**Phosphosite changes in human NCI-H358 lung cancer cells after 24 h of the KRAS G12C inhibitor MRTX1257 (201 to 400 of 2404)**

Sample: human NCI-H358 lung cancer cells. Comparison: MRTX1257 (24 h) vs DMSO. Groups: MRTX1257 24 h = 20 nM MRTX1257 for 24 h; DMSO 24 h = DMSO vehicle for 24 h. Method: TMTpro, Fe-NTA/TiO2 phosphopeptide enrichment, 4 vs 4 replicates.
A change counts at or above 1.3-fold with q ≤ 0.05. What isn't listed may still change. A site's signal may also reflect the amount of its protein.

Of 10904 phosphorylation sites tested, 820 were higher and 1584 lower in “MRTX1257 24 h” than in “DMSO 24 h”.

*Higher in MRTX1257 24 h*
TC2N S168 Tandem C2 domains nuclear protein [Q8N9U0]: 1.8×, 4/4 agree, q=0.001
PRRC2A S1120 Protein PRRC2A [P48634]: 1.8×, 4/4 agree, q=0.0004
SHANK2 S475 SH3 and multiple ankyrin repeat domains protein 2 [Q9UPX8]: 1.8×, 4/4 agree, q=0.01
ELF1 S163 ETS-related transcription factor Elf-1 [P32519]: 1.8×, 4/4 agree, q=0.0003
AHDC1 S1399 Transcription factor Gibbin [Q5TGY3]: 1.8×, 4/4 agree, q=0.0003
RUNX1 T14 Runt-related transcription factor 1 [Q01196]: 1.8×, 4/4 agree, q=0.0007
IKZF2 S56 Zinc finger protein Helios [Q9UKS7]: 1.8×, 4/4 agree, q=0.0003
RB1CC1 S212 RB1-inducible coiled-coil protein 1 [Q8TDY2]: 1.8×, 4/4 agree, q=0.0008
GRHL1 T208 Grainyhead-like protein 1 homolog [Q9NZI5]: 1.8×, 4/4 agree, q=0.0002
SRRM1 T727 Serine/arginine repetitive matrix protein 1 [Q8IYB3]: 1.8×, 4/4 agree, q=0.0008
SHROOM3 S1497 Protein Shroom3 [Q8TF72]: 1.8×, 4/4 agree, q=0.009
YTHDC1 T148 YTH domain-containing protein 1 [Q96MU7]: 1.8×, 4/4 agree, q=0.005
PRRC2B S1136 Protein PRRC2B [Q5JSZ5]: 1.8×, 4/4 agree, q=0.004
EPN3 S184 Epsin-3 [Q9H201]: 1.8×, 4/4 agree, q=0.0005
EVPL S904 Envoplakin [Q92817]: 1.8×, 4/4 agree, q=0.001
PLEKHA7 T1023 Pleckstrin homology domain-containing family A member 7 [Q6IQ23]: 1.8×, 4/4 agree, q=0.003
MID2 S116 Probable E3 ubiquitin-protein ligase MID2 [Q9UJV3]: 1.8×, 4/4 agree, q=0.002
BUD13 T147 BUD13 homolog [Q9BRD0]: 1.8×, 4/4 agree, q=0.006
PHLDB1 S489 Pleckstrin homology-like domain family B member 1 [Q86UU1]: 1.8×, 4/4 agree, q=0.001
SRRM2 S1424 Serine/arginine repetitive matrix protein 2 [Q9UQ35]: 1.8×, 4/4 agree, q=0.005
PPP1R12C S427 Protein phosphatase 1 regulatory subunit 12C [Q9BZL4]: 1.8×, 4/4 agree, q=0.003
IRF2BP2 S463 Interferon regulatory factor 2-binding protein 2 [Q7Z5L9]: 1.8×, 4/4 agree, q=0.002
EIF4G1 S1092 Eukaryotic translation initiation factor 4 gamma 1 [Q04637]: 1.8×, 4/4 agree, q=0.005
ATF2 S136 Cyclic AMP-dependent transcription factor ATF-2 [P15336]: 1.8×, 4/4 agree, q=0.002
TJP3 S346 Tight junction protein ZO-3 [O95049]: 1.8×, 4/4 agree, q=0.002
CNKSR1 S300 Connector enhancer of kinase suppressor of ras 1 [Q969H4]: 1.8×, 4/4 agree, q=0.007
NBEAL2 S1301 Neurobeachin-like protein 2 [Q6ZNJ1]: 1.8×, 4/4 agree, q=0.0009
ARHGEF38 S55 Rho guanine nucleotide exchange factor 38 [Q9NXL2]: 1.8×, 4/4 agree, q=0.001
SRRM2 S783 Serine/arginine repetitive matrix protein 2 [Q9UQ35]: 1.8×, 4/4 agree, q=0.001
SGTA T303 Small glutamine-rich tetratricopeptide repeat-containing protein alpha [O43765]: 1.8×, 4/4 agree, q=0.0005
SSBP3 T360 Single-stranded DNA-binding protein 3 [Q9BWW4]: 1.8×, 4/4 agree, q=0.003
GTF2IRD1 S448 General transcription factor II-I repeat domain-containing protein 1 [Q9UHL9]: 1.8×, 4/4 agree, q=0.0003
MAP2 S629 Microtubule-associated protein 2 [P11137]: 1.8×, 4/4 agree, q=0.002
CLASP1 T651 CLIP-associating protein 1 [Q7Z460]: 1.8×, 4/4 agree, q=0.002
PHLDB1 S324 Pleckstrin homology-like domain family B member 1 [Q86UU1]: 1.8×, 4/4 agree, q=0.0003
EIF4G1 T1211 Eukaryotic translation initiation factor 4 gamma 1 [Q04637]: 1.8×, 4/4 agree, q=0.002
ABLIM2 S364 Actin-binding LIM protein 2 [Q6H8Q1]: 1.8×, 4/4 agree, q=0.003
BCL6 S343 B-cell lymphoma 6 protein [P41182]: 1.7×, 4/4 agree, q=0.003
PDS5B S1358 Sister chromatid cohesion protein PDS5 homolog B [Q9NTI5]: 1.7×, 4/4 agree, q=0.002
NCOR1 S158 Nuclear receptor corepressor 1 [O75376]: 1.7×, 4/4 agree, q=0.0002
DCLK1 S337 Serine/threonine-protein kinase DCLK1 [O15075]: 1.7×, 4/4 agree, q=0.02
WBP1L S228 WW domain binding protein 1-like [Q9NX94]: 1.7×, 4/4 agree, q=0.002
ZNF608 T1159 Zinc finger protein 608 [Q9ULD9]: 1.7×, 4/4 agree, q=0.0005
TP53BP1 T922 TP53-binding protein 1 [Q12888]: 1.7×, 4/4 agree, q=0.0003
ZNF446 S137 Zinc finger protein 446 [Q9NWS9]: 1.7×, 4/4 agree, q=0.0009
AHNAK S5752 Neuroblast differentiation-associated protein AHNAK [Q09666]: 1.7×, 4/4 agree, q=0.0007
SYNE2 S2781 Nesprin-2 [Q8WXH0]: 1.7×, 4/4 agree, q=0.001
SRRM2 S1675 Serine/arginine repetitive matrix protein 2 [Q9UQ35]: 1.7×, 4/4 agree, q=0.0006
EXOC2 S432 Exocyst complex component 2 [Q96KP1]: 1.7×, 4/4 agree, q=0.02
ARHGAP23 S623 Rho GTPase-activating protein 23 [Q9P227]: 1.7×, 4/4 agree, q=0.006
SRRM2 S2044 Serine/arginine repetitive matrix protein 2 [Q9UQ35]: 1.7×, 4/4 agree, q=0.03
HSF1 S363 Heat shock factor protein 1 [Q00613]: 1.7×, 4/4 agree, q=0.001
CEP170B S512 Centrosomal protein of 170 kDa protein B [Q9Y4F5]: 1.7×, 4/4 agree, q=0.0003
ZCCHC8 T492 Zinc finger CCHC domain-containing protein 8 [Q6NZY4]: 1.7×, 4/4 agree, q=0.004
SHANK2 S831 SH3 and multiple ankyrin repeat domains protein 2 [Q9UPX8]: 1.7×, 4/4 agree, q=0.05
TLE1 T319 Transducin-like enhancer protein 1 [Q04724]: 1.7×, 4/4 agree, q=0.0006
ZSWIM8 S1130 Zinc finger SWIM domain-containing protein 8 [A7E2V4]: 1.7×, 4/4 agree, q=0.001
NHERF2 S280 Na(+)/H(+) exchange regulatory cofactor NHE-RF2 [Q15599]: 1.7×, 4/4 agree, q=0.009
EIF4G1 S1238 Eukaryotic translation initiation factor 4 gamma 1 [Q04637]: 1.7×, 4/4 agree, q=0.0007
TOP2B T1403 DNA topoisomerase 2-beta [Q02880]: 1.7×, 4/4 agree, q=0.04
ZC3H13 S986 Zinc finger CCCH domain-containing protein 13 [Q5T200]: 1.7×, 4/4 agree, q=0.0003
POU2F1 T276 POU domain, class 2, transcription factor 1 [P14859]: 1.7×, 4/4 agree, q=0.0009
CHD4 S319 Chromodomain-helicase-DNA-binding protein 4 [Q14839]: 1.7×, 4/4 agree, q=0.0006
PEX19 S66 Peroxisomal biogenesis factor 19 [P40855]: 1.7×, 4/4 agree, q=0.002
ZNF608 S964 Zinc finger protein 608 [Q9ULD9]: 1.7×, 4/4 agree, q=0.0003
C6orf132 S275 Uncharacterized protein C6orf132 [Q5T0Z8]: 1.7×, 4/4 agree, q=0.0003
CNKSR1 T289 Connector enhancer of kinase suppressor of ras 1 [Q969H4]: 1.7×, 4/4 agree, q=0.03
LCA5 S7 Lebercilin [Q86VQ0]: 1.7×, 4/4 agree, q=0.003
CPSF1 S674 Cleavage and polyadenylation specificity factor subunit 1 [Q10570]: 1.7×, 4/4 agree, q=0.001
CRACDL S113 CRACD-like protein [Q6NV74]: 1.7×, 4/4 agree, q=0.002
CEP68 S478 Centrosomal protein of 68 kDa [Q76N32]: 1.7×, 4/4 agree, q=0.008
PLEKHG1 S610 Pleckstrin homology domain-containing family G member 1 [Q9ULL1]: 1.7×, 4/4 agree, q=0.01
SYNPO S779 Synaptopodin [Q8N3V7]: 1.7×, 4/4 agree, q=0.009
PCMTD2 S306 Protein-L-isoaspartate O-methyltransferase domain-containing protein 2 [Q9NV79]: 1.7×, 4/4 agree, q=0.006
SRRM1 S705 Serine/arginine repetitive matrix protein 1 [Q8IYB3]: 1.7×, 4/4 agree, q=0.01
AHNAK S5784 Neuroblast differentiation-associated protein AHNAK [Q09666]: 1.7×, 4/4 agree, q=0.001
LIMCH1 S670 LIM and calponin homology domains-containing protein 1 [Q9UPQ0]: 1.7×, 4/4 agree, q=0.01
CHD2 S130 Chromodomain-helicase-DNA-binding protein 2 [O14647]: 1.7×, 4/4 agree, q=0.009
ARHGDIA S47 Rho GDP-dissociation inhibitor 1 [P52565]: 1.7×, 4/4 agree, q=0.002
RPRD2 S909 Regulation of nuclear pre-mRNA domain-containing protein 2 [Q5VT52]: 1.7×, 4/4 agree, q=0.0003
GLCCI1 S172 Glucocorticoid-induced transcript 1 protein [Q86VQ1]: 1.7×, 4/4 agree, q=0.01
CARD14 S475 Caspase recruitment domain-containing protein 14 [Q9BXL6]: 1.7×, 4/4 agree, q=0.001
PPIG T611 Peptidyl-prolyl cis-trans isomerase G [Q13427]: 1.7×, 4/4 agree, q=0.01
PPP1R9A S338 Neurabin-1 [Q9ULJ8]: 1.7×, 4/4 agree, q=0.04
FRY S1940 Protein furry homolog [Q5TBA9]: 1.7×, 4/4 agree, q=0.002
MFSD6 T10 Major facilitator superfamily domain-containing protein 6 [Q6ZSS7]: 1.7×, 4/4 agree, q=0.007
ARHGAP39 S123 Rho GTPase-activating protein 39 [Q9C0H5]: 1.7×, 4/4 agree, q=0.03
LIG1 S66 DNA ligase 1 [P18858]: 1.7×, 4/4 agree, q=0.002
SYNPO2 S226 Synaptopodin-2 [Q9UMS6]: 1.6×, 4/4 agree, q=0.001
SRPK2 S10 SRSF protein kinase 2 [P78362]: 1.6×, 4/4 agree, q=0.002
ATRX S819 Transcriptional regulator ATRX [P46100]: 1.6×, 4/4 agree, q=0.003
ZNF362 S410 Zinc finger protein 362 [Q5T0B9]: 1.6×, 4/4 agree, q=0.01
PPP1R13L T105 RelA-associated inhibitor [Q8WUF5]: 1.6×, 4/4 agree, q=0.009
PRP4K S294 Serine/threonine-protein kinase PRP4 homolog [Q13523]: 1.6×, 4/4 agree, q=0.001
TP53BP1 T321 TP53-binding protein 1 [Q12888]: 1.6×, 4/4 agree, q=0.002
TP53INP1 S156 Tumor protein p53-inducible nuclear protein 1 [Q96A56]: 1.6×, 4/4 agree, q=0.002
NONO T428 Non-POU domain-containing octamer-binding protein [Q15233]: 1.6×, 4/4 agree, q=0.01
HCFC1 S3 Host cell factor 1 [P51610]: 1.6×, 3/3 agree, q=0.04
WASL Y256 Actin nucleation-promoting factor WASL [O00401]: 1.6×, 4/4 agree, q=0.007
GATAD2B S140 Transcriptional repressor p66-beta [Q8WXI9]: 1.6×, 4/4 agree, q=0.02

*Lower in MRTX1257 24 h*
SRRM2 T2599 Serine/arginine repetitive matrix protein 2 [Q9UQ35]: 2.8×, 4/4 agree, q=0.04
VAPA S214 Vesicle-associated membrane protein-associated protein A [Q9P0L0]: 2.8×, 4/4 agree, q=0.0004
TP53BP1 T1648 TP53-binding protein 1 [Q12888]: 2.8×, 4/4 agree, q=0.0009
NCBP1 S7 Nuclear cap-binding protein subunit 1 [Q09161]: 2.8×, 4/4 agree, q=5e-05
BAZ2A S1783 Bromodomain adjacent to zinc finger domain protein 2A [Q9UIF9]: 2.8×, 4/4 agree, q=0.0003
BRCA2 S93 Breast cancer type 2 susceptibility protein [P51587]: 2.8×, 4/4 agree, q=0.001
FLNA S2152 Filamin-A [P21333]: 2.8×, 4/4 agree, q=8e-05
RRM2 S20 Ribonucleoside-diphosphate reductase subunit M2 [P31350]: 2.8×, 4/4 agree, q=0.002
PML S480 Protein PML [P29590]: 2.8×, 4/4 agree, q=0.0009
NONO T15 Non-POU domain-containing octamer-binding protein [Q15233]: 2.7×, 4/4 agree, q=0.007
LIN54 S310 Protein lin-54 homolog [Q6MZP7]: 2.7×, 4/4 agree, q=0.001
BRD7 S289 Bromodomain-containing protein 7 [Q9NPI1]: 2.7×, 4/4 agree, q=0.0003
LARP1 S1056 La-related protein 1 [Q6PKG0]: 2.7×, 4/4 agree, q=0.0004
NCL S67 Nucleolin [P19338]: 2.7×, 4/4 agree, q=0.0005
RNF168 S134 E3 ubiquitin-protein ligase RNF168 [Q8IYW5]: 2.7×, 4/4 agree, q=0.0006
DTL S490 Denticleless protein homolog [Q9NZJ0]: 2.7×, 4/4 agree, q=0.0003
TCOF1 T1270 Treacle protein [Q13428]: 2.7×, 4/4 agree, q=0.0003
ARHGAP29 S913 Rho GTPase-activating protein 29 [Q52LW3]: 2.7×, 4/4 agree, q=0.0005
DYNC1H1 S4368 Cytoplasmic dynein 1 heavy chain 1 [Q14204]: 2.7×, 4/4 agree, q=8e-05
PHF13 S127 PHD finger protein 13 [Q86YI8]: 2.7×, 4/4 agree, q=0.0004
RPS6KB1 S427 Ribosomal protein S6 kinase beta-1 [P23443]: 2.7×, 4/4 agree, q=0.001
ATAD2 S337 ATPase family AAA domain-containing protein 2 [Q6PL18]: 2.7×, 4/4 agree, q=0.0002
GKAP1 S360 G kinase-anchoring protein 1 [Q5VSY0]: 2.7×, 4/4 agree, q=0.005
ZFP36L1 S92 mRNA decay activator protein ZFP36L1 [Q07352]: 2.7×, 4/4 agree, q=0.002
TCF12 S559 Transcription factor 12 [Q99081]: 2.7×, 4/4 agree, q=0.0002
NSD2 S437 Histone-lysine N-methyltransferase NSD2 [O96028]: 2.7×, 4/4 agree, q=0.0003
TRIM33 S1119 E3 ubiquitin-protein ligase TRIM33 [Q9UPN9]: 2.7×, 4/4 agree, q=0.0003
AHNAK S5110 Neuroblast differentiation-associated protein AHNAK [Q09666]: 2.7×, 4/4 agree, q=0.0001
GRHL2 S81 Grainyhead-like protein 2 homolog [Q6ISB3]: 2.7×, 4/4 agree, q=0.002
AHNAK S5099 Neuroblast differentiation-associated protein AHNAK [Q09666]: 2.7×, 4/4 agree, q=0.001
UHRF1 S91 E3 ubiquitin-protein ligase UHRF1 [Q96T88]: 2.7×, 4/4 agree, q=0.0002
BOD1L1 S2973 Biorientation of chromosomes in cell division protein 1-like 1 [Q8NFC6]: 2.7×, 4/4 agree, q=0.0002
PARP14 S50 Protein mono-ADP-ribosyltransferase PARP14 [Q460N5]: 2.6×, 4/4 agree, q=0.002
AHCTF1 S1283 Protein ELYS [Q8WYP5]: 2.6×, 4/4 agree, q=0.0003
FOSL1 S74 Fos-related antigen 1 [P15407]: 2.6×, 4/4 agree, q=0.0008
FBXO38 S623 F-box only protein 38 [Q6PIJ6]: 2.6×, 4/4 agree, q=0.0002
CDCA7L S138 Cell division cycle-associated 7-like protein [Q96GN5]: 2.6×, 4/4 agree, q=0.0003
BMI1 T323 Polycomb complex protein BMI-1 [P35226]: 2.6×, 4/4 agree, q=0.005
TNKS1BP1 S228 182 kDa tankyrase-1-binding protein [Q9C0C2]: 2.6×, 4/4 agree, q=0.002
ATAD5 S44 ATPase family AAA domain-containing protein 5 [Q96QE3]: 2.6×, 4/4 agree, q=0.03
USP1 S327 Ubiquitin carboxyl-terminal hydrolase 1 [O94782]: 2.6×, 4/4 agree, q=0.0004
SOS1 S1167 Son of sevenless homolog 1 [Q07889]: 2.6×, 4/4 agree, q=0.004
KMT2B T713 Histone-lysine N-methyltransferase 2B [Q9UMN6]: 2.6×, 4/4 agree, q=7e-05
RIF1 S2144 Telomere-associated protein RIF1 [Q5UIP0]: 2.6×, 4/4 agree, q=0.0001
ATAD2 S327 ATPase family AAA domain-containing protein 2 [Q6PL18]: 2.6×, 4/4 agree, q=0.0003
PPP1R12A S507 Protein phosphatase 1 regulatory subunit 12A [O14974]: 2.6×, 4/4 agree, q=0.0002
STK17A S13 Serine/threonine-protein kinase 17A [Q9UEE5]: 2.6×, 4/4 agree, q=0.0002
EHBP1 S751 EH domain-binding protein 1 [Q8NDI1]: 2.6×, 4/4 agree, q=0.0006
SAMHD1 T592 Deoxynucleoside triphosphate triphosphohydrolase SAMHD1 [Q9Y3Z3]: 2.5×, 4/4 agree, q=0.0007
WWTR1 S62 WW domain-containing transcription regulator protein 1 [Q9GZV5]: 2.5×, 4/4 agree, q=0.03
TFDP1 S23 Transcription factor Dp-1 [Q14186]: 2.5×, 4/4 agree, q=0.0002
POLR1G S285 DNA-directed RNA polymerase I subunit RPA34 [O15446]: 2.5×, 4/4 agree, q=0.0005
DDX21 S71 Nucleolar RNA helicase 2 [Q9NR30]: 2.5×, 4/4 agree, q=0.002
ZNF462 S688 Zinc finger protein 462 [Q96JM2]: 2.5×, 4/4 agree, q=8e-05
RSL1D1 T401 Ribosomal L1 domain-containing protein 1 [O76021]: 2.5×, 4/4 agree, q=0.0004
COIL T303 Coilin [P38432]: 2.5×, 4/4 agree, q=0.0002
DNTTIP2 T61 Deoxynucleotidyltransferase terminal-interacting protein 2 [Q5QJE6]: 2.5×, 4/4 agree, q=0.0005
IWS1 S720 Protein IWS1 homolog [Q96ST2]: 2.5×, 4/4 agree, q=0.0004
ATAD2 T1152 ATPase family AAA domain-containing protein 2 [Q6PL18]: 2.5×, 4/4 agree, q=0.002
DOT1L S775 Histone-lysine N-methyltransferase, H3 lysine-79 specific [Q8TEK3]: 2.5×, 4/4 agree, q=0.0002
ATXN1L S615 Ataxin-1-like [P0C7T5]: 2.5×, 4/4 agree, q=0.0002
CHAMP1 S386 Chromosome alignment-maintaining phosphoprotein 1 [Q96JM3]: 2.5×, 4/4 agree, q=0.0003
TJP2 S163 Tight junction protein 2 [Q9UDY2]: 2.5×, 4/4 agree, q=0.0003
FUS S221 RNA-binding protein FUS [P35637]: 2.5×, 4/4 agree, q=0.02
RAD18 S99 E3 ubiquitin-protein ligase RAD18 [Q9NS91]: 2.5×, 4/4 agree, q=0.0007
SGTB S298 Small glutamine-rich tetratricopeptide repeat-containing protein beta [Q96EQ0]: 2.5×, 4/4 agree, q=0.0004
MORC2 S725 ATPase MORC2 [Q9Y6X9]: 2.5×, 4/4 agree, q=0.0008
CAST S364 Calpastatin [P20810]: 2.5×, 4/4 agree, q=0.0008
USP1 S475 Ubiquitin carboxyl-terminal hydrolase 1 [O94782]: 2.5×, 4/4 agree, q=0.0004
SSH1 S897 Protein phosphatase Slingshot homolog 1 [Q8WYL5]: 2.5×, 4/4 agree, q=8e-05
EZH2 S412 Histone-lysine N-methyltransferase EZH2 [Q15910]: 2.5×, 4/4 agree, q=0.01
CLSPN S225 Claspin [Q9HAW4]: 2.5×, 4/4 agree, q=0.001
WIZ S1134 Protein Wiz [O95785]: 2.5×, 4/4 agree, q=0.001
RB1 T821 Retinoblastoma-associated protein [P06400]: 2.5×, 4/4 agree, q=0.002
RTN3 S246 Reticulon-3 [O95197]: 2.5×, 4/4 agree, q=0.0004
NCBP1 S22 Nuclear cap-binding protein subunit 1 [Q09161]: 2.5×, 4/4 agree, q=0.002
EML3 S156 Echinoderm microtubule-associated protein-like 3 [Q32P44]: 2.5×, 4/4 agree, q=0.002
PRRC2C S924 Protein PRRC2C [Q9Y520]: 2.5×, 4/4 agree, q=0.02
RTKN S106 Rhotekin [Q9BST9]: 2.5×, 4/4 agree, q=9e-05
RNMT T77 mRNA cap guanine-N(7) methyltransferase [O43148]: 2.5×, 4/4 agree, q=0.0003
SH3PXD2A S547 SH3 and PX domain-containing protein 2A [Q5TCZ1]: 2.4×, 4/4 agree, q=0.001
ADAM19 T779 Disintegrin and metalloproteinase domain-containing protein 19 [Q9H013]: 2.4×, 4/4 agree, q=0.0002
IRS2 S608 Insulin receptor substrate 2 [Q9Y4H2]: 2.4×, 4/4 agree, q=0.0001
DBF4 S359 Protein DBF4 homolog A [Q9UBU7]: 2.4×, 4/4 agree, q=0.0002
PALB2 S781 Partner and localizer of BRCA2 [Q86YC2]: 2.4×, 4/4 agree, q=0.0002
PPP1R14B T143 Protein phosphatase 1 regulatory subunit 14B [Q96C90]: 2.4×, 4/4 agree, q=0.0009
NSD2 S421 Histone-lysine N-methyltransferase NSD2 [O96028]: 2.4×, 4/4 agree, q=0.001
ATAD2 S1139 ATPase family AAA domain-containing protein 2 [Q6PL18]: 2.4×, 4/4 agree, q=0.002
RANBP3 T363 Ran-binding protein 3 [Q9H6Z4]: 2.4×, 4/4 agree, q=0.0005
ESCO2 S75 N-acetyltransferase ESCO2 [Q56NI9]: 2.4×, 4/4 agree, q=7e-05
ANKRD11 S2374 Ankyrin repeat domain-containing protein 11 [Q6UB99]: 2.4×, 4/4 agree, q=0.0007
MAPRE1 S155 Microtubule-associated protein RP/EB family member 1 [Q15691]: 2.4×, 4/4 agree, q=0.0003
RB1 T826 Retinoblastoma-associated protein [P06400]: 2.4×, 4/4 agree, q=0.006
DTD1 T187 D-aminoacyl-tRNA deacylase 1 [Q8TEA8]: 2.4×, 4/4 agree, q=0.02
RB1 T356 Retinoblastoma-associated protein [P06400]: 2.4×, 4/4 agree, q=9e-05
JADE3 S793 Protein Jade-3 [Q92613]: 2.4×, 4/4 agree, q=0.0008
ORC2 T226 Origin recognition complex subunit 2 [Q13416]: 2.4×, 4/4 agree, q=0.0001
RBBP5 S497 Retinoblastoma-binding protein 5 [Q15291]: 2.4×, 4/4 agree, q=0.0009
PI4K2A S462 Phosphatidylinositol 4-kinase type 2-alpha [Q9BTU6]: 2.4×, 4/4 agree, q=0.0003
APBB2 S123 Amyloid beta precursor protein binding family B member 2 [Q92870]: 2.4×, 4/4 agree, q=0.0008